**TIF32 (Eukaryotic translation initiation factor 3 subunit A) in Paracoccidioides brasiliensis [C1G9T0]**

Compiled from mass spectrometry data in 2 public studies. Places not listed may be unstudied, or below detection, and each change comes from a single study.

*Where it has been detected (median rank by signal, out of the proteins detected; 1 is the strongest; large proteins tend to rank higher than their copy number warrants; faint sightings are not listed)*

* yeast cells | no. 280 of 1200 (1 study)
* cultured cells | no. 470 of 1800 (1 study)

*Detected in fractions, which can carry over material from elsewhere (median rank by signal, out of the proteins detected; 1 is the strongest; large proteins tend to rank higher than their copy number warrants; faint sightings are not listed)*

* cultured cells, extracellular vesicles | no. 170 of 660 (1 study)